# Rattus norvegicus Exocyst complex component (Exoc6b)

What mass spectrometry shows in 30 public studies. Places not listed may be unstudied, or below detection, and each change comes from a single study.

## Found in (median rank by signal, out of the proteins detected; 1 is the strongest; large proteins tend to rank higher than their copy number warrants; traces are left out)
* spinal cord  #1200 of 6700 (2 studies, 1200 to 1300)
* neurointermediate lobe of pituitary  #1400 of 7400 (2 studies)
* cerebellum molecular layer  #1700 of 5100 (1 study)
* cerebellar white matter  #1800 of 4900 (1 study)
* frontal cortex  #2100 of 5800 (2 studies, 1300 to 3000)
* cortical neurons  #2000 of 4700 (1 study)
* prostate  #2200 of 3900 (1 study)
* hippocampus  #2900 of 6800 (4 studies, 1100 to 4100)
* nucleus accumbens  #3000 of 5900 (2 studies, 2100 to 3800)
* RCS cells  #2300 of 3400 (1 study)
* NR8383 cells  #3100 of 6000 (1 study)
* glomerulus  #3300 of 6200 (1 study)
* cardiomyocytes  #3100 of 5500 (1 study)
* heart  #3400 of 6700 (1 study)
* kidney  #3800 of 7600 (2 studies, 3200 to 4400)
* Sertoli cells  #2900 of 4400 (1 study)
* trigeminal ganglion  #3100 of 4800 (1 study)
* medial amygdala  #3000 of 4500 (1 study)
* INS-1E cells  #4700 of 10000 (1 study)
* kidney tubules  #3700 of 5900 (1 study)
* bone marrow mesenchymal stromal cells  #4200 of 7300 (1 study)
* left atrium  #3800 of 5600 (1 study)
* cultured neuronal cells  #4200 of 6300 (1 study)

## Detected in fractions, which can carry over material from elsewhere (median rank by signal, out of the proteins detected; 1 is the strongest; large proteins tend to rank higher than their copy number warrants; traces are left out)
* frontal cortex, synaptosomes  #1200 of 6700 (1 study)

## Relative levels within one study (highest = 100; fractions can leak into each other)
* fractions of INS-1E cells: cytoplasm 100, whole 36, membranes 16, nucleus 9

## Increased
* Tbx18 transduction vs GFP transduction — neonatal rat ventricular myocytes in culture — 1.4× (n=5)

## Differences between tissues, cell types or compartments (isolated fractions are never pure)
* cytoplasm vs total lysate — Rattus norvegicus INS-1E cells — 2.1× higher (n=3)
* membrane fraction vs total lysate — Rattus norvegicus INS-1E cells — 2.5× lower (n=3)
* nucleus vs total lysate — Rattus norvegicus INS-1E cells — 4× lower (n=3)